# Lipid changes in mouse pancreatic cancer cells treated with alpha-eleostearic acid in tumour interstitial fluid medium

Mouse pancreatic ductal adenocarcinoma cells (mPDAC1) grown in tumour interstitial fluid medium (TIFM) were treated for 24 hours with 50 µM albumin-bound alpha-eleostearic acid or with fatty-acid-free albumin. TIFM mimics the nutrient levels of pancreatic tumour interstitial fluid, where arginine is scarce. Arginine scarcity suppresses SREBP1 and de novo synthesis of saturated and monounsaturated fatty acids, leaving cells less able to buffer incoming polyunsaturated fatty acids such as the conjugated 18:3 eleostearic acid.

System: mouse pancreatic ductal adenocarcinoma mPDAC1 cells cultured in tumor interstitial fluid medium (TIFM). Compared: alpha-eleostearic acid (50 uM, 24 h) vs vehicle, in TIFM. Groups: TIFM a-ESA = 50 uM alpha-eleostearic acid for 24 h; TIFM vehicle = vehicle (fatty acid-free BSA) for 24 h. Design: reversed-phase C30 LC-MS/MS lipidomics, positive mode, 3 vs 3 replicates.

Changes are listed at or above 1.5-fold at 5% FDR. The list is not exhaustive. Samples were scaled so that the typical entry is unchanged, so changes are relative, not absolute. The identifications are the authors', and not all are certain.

Of 709 compounds compared, 72 were higher and 64 lower in “TIFM a-ESA” than in “TIFM vehicle”.

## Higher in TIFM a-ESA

| metabolite | fold change | consistent replicates |
| --- | --- | --- |
| PC 33:6 | 11000x | 3/3 |
| PE P-18:3_22:6 | 4300x | 3/3 |
| PE 40:9 | 2700x | 3/3 |
| PE O-16:1_18:3 | 2400x | 3/3 |
| PC 33:5 | 1900x | 3/3 |
| PE 18:3_16:0 | 1600x | 3/3 |
| PC 34:6 | 1400x | 3/3 |
| PE 18:3_18:2 | 1000x | 3/3 |
| PC 35:3 | 790x | 3/3 |
| PE O-40:8 | 680x | 3/3 |
| TG 12:0_18:3_20:0 | 570x | 3/3 |
| HexCer 42:4;O2 | 330x | 3/3 |
| PC 36:7 | 260x | 3/3 |
| PC 32:3 | 250x | 3/3 |
| TG 16:0_18:3_20:0 | 210x | 3/3 |
| TG 16:0_18:0_18:3 | 160x | 3/3 |
| TG 52:7 | 120x | 3/3 |
| PC 32:4 | 97x | 3/3 |
| PE 18:3_20:4 | 90x | 3/3 |
| PC O-32:3 | 87x | 3/3 |
| TG 12:0_16:3_20:0 | 65x | 3/3 |
| TG O-16:0_16:0_18:3 | 56x | 3/3 |
| PC 30:3 | 53x | 3/3 |
| TG 16:1_18:2_18:3 | 51x | 3/3 |
| PC O-40:8 | 41x | 3/3 |
| PC P-13:1_22:6 | 40x | 3/3 |
| TG 14:0_16:0_22:6 | 39x | 3/3 |
| PE P-18:3/20:4 | 39x | 3/3 |
| PC 34:5 | 38x | 3/3 |
| PC 16:3_16:0 | 20x | 3/3 |
| PE P-16:1/22:5 | 18x | 3/3 |
| PC 37:8 | 17x | 3/3 |
| PC O-38:7 | 16x | 3/3 |
| TG 18:0_20:0_20:6 | 15x | 3/3 |
| TG 16:1_18:0_18:3 | 13x | 3/3 |
| PE 34:4 | 13x | 3/3 |
| PE 40:8 | 12x | 3/3 |
| TG 18:1_20:2_22:5 | 12x | 3/3 |
| PC O-18:4/20:3 | 12x | 3/3 |
| TG 18:1_18:3_20:4 | 11x | 3/3 |
| TG 14:1_18:1_22:6 | 9.2x | 3/3 |
| TG O-18:1_16:0_16:3 | 6.7x | 3/3 |
| PE 18:1_20:5 | 6.6x | 3/3 |
| TG 18:0_20:4_20:5 | 5.6x | 3/3 |
| TG O-16:0_16:0_20:4 | 5.4x | 3/3 |
| TG 18:0_18:1_18:3 | 5.3x | 3/3 |
| PE 38:4 | 4.9x | 3/3 |
| TG 18:2_22:6_22:6 | 4.4x | 3/3 |
| TG 18:1_18:3_22:5 | 4.4x | 3/3 |
| PE O-34:4 | 4.4x | 3/3 |
| TG 18:0_20:0_20:4 | 4.2x | 3/3 |
| PC 34:4 | 4.2x | 3/3 |
| TG 16:1_16:1_18:3 | 3.9x | 3/3 |
| TG 18:0_18:0_20:4 | 3.8x | 3/3 |
| TG 19:1_35:4 | 3.6x | 3/3 |
| PC 39:3 | 3.5x | 3/3 |
| DG 16:0_20:4 | 3.4x | 3/3 |
| TG 18:1_18:2_22:5 | 3.3x | 3/3 |
| TG 14:1_44:7 | 3.3x | 3/3 |
| TG 18:1_18:4_20:4 | 3.2x | 3/3 |
| TG 16:0_17:0_20:4 | 3.1x | 3/3 |
| DG 18:0_18:0 | 3x | 3/3 |
| TG 16:0_18:2_20:4 | 3x | 3/3 |
| PC 37:4 | 2.8x | 3/3 |
| PC 35:4 | 2.8x | 3/3 |
| PE P-18:1_16:1 | 2.8x | 3/3 |
| PC 39:4 | 2.6x | 3/3 |
| PE 20:5_16:0 | 2.5x | 3/3 |

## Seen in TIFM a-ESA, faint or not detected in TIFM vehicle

| metabolite | replicates detected |
| --- | --- |
| PC 38:7 | 3/3 |
| SM 40:4;O2 | 3/3 |
| Cer 18:1;O2/22:3 | 3/3 |
| HexCer 18:1;O2/18:3 | 3/3 |

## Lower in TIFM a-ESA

| molecule | fold change | consistent replicates |
| --- | --- | --- |
| TG 18:1_20:0_22:6 | 14x | 3/3 |
| PC 44:6 | 4.6x | 3/3 |
| PC 44:5 | 3.2x | 3/3 |
| PC 44:8 | 3.2x | 3/3 |
| PC 36:6 | 2.9x | 3/3 |
| PC 42:3 | 2.7x | 3/3 |
| PC 20:4_18:0 | 2.5x | 3/3 |
| PE 36:6 | 2.4x | 3/3 |
| TG 16:2_22:5_26:4 | 2.4x | 3/3 |
| LPC 30:1 | 2.3x | 3/3 |
| PC 42:4 | 2.3x | 3/3 |
| PC 42:2 | 2.2x | 3/3 |
| PC 44:2 | 2x | 3/3 |
| PC 42:5 | 2x | 3/3 |
| PG 16:0_18:1 | 1.9x | 3/3 |
| PE 42:1 | 1.9x | 3/3 |
| SM 18:1;O2/22:0 | 1.9x | 3/3 |
| SM 34:1;O2 | 1.9x | 3/3 |
| PC 40:0 | 1.8x | 3/3 |
| PC 38:3 | 1.8x | 3/3 |
| Hex2Cer 40:1;O2 | 1.8x | 3/3 |
| PE O-34:1 | 1.8x | 3/3 |
| BMP 22:5_22:6 | 1.8x | 3/3 |
| SM 37:1;O2 | 1.8x | 3/3 |
| CE 26:5 | 1.8x | 3/3 |
| TG 12:0_22:4_24:0 | 1.8x | 3/3 |
| PC 40:3 | 1.8x | 3/3 |
| PC P-15:2_22:6 | 1.8x | 3/3 |
| PE P-20:1_22:5 | 1.8x | 3/3 |
| PC O-13:0/22:1 | 1.7x | 3/3 |
| Hex2Cer 18:1;O2/24:0 | 1.7x | 3/3 |
| SM 44:2;O2 | 1.7x | 3/3 |
| CE 24:6 | 1.7x | 3/3 |
| SM 42:2;O2 | 1.7x | 3/3 |
| PE 42:6 | 1.7x | 3/3 |
| SM 40:3;O2 | 1.7x | 3/3 |
| PS 36:1 | 1.7x | 3/3 |
| PE 38:2 | 1.7x | 3/3 |
| Hex2Cer 18:1;O2/16:0 | 1.7x | 3/3 |
| SM 42:3;O2 | 1.6x | 3/3 |
| TG 22:6_42:4 | 1.6x | 3/3 |
| PC 16:0_15:1 | 1.6x | 3/3 |
| PC O-38:5 | 1.6x | 3/3 |
| Cer 18:0;O2/24:1 | 1.6x | 3/3 |
| PE P-18:2/20:4 | 1.6x | 3/3 |
| PC O-22:6/18:0 | 1.6x | 3/3 |
| SM 36:1;O2 | 1.6x | 3/3 |
| PC 42:1 | 1.6x | 3/3 |
| PE 42:5 | 1.6x | 3/3 |
| PE P-17:0_22:5 | 1.6x | 3/3 |
| PC 42:7 | 1.6x | 3/3 |
| SM 33:1;O2 | 1.6x | 3/3 |
| PC 38:0 | 1.6x | 3/3 |
| TG 18:1_20:0_22:4 | 1.6x | 3/3 |
| PC 40:4 | 1.6x | 3/3 |
| PC 28:1 | 1.5x | 3/3 |
| PC 40:2 | 1.5x | 3/3 |
| PC 14:0_15:1 | 1.5x | 3/3 |
| PC 16:1_16:1 | 1.5x | 3/3 |
| PE O-40:6 | 1.5x | 3/3 |
| PC 35:1 | 1.5x | 3/3 |
| BMP 22:6_22:6 | 1.5x | 3/3 |
| SM 18:1;O2/24:3 | 1.5x | 3/3 |
| SM 43:1;O2 | 1.5x | 3/3 |

Many of the largest increases are in species annotated with an 18:3 chain, spanning phosphatidylcholines, phosphatidylethanolamines, triglycerides and hexosylceramides, for example PE 18:3_16:0 and PE 18:3_18:2. Among the decreases are several very-long polyunsaturated phosphatidylcholines (PC 44:6, PC 44:5, PC 44:8) and TG 18:1_20:0_22:6. The annotations do not distinguish eleostearate from other 18:3 isomers.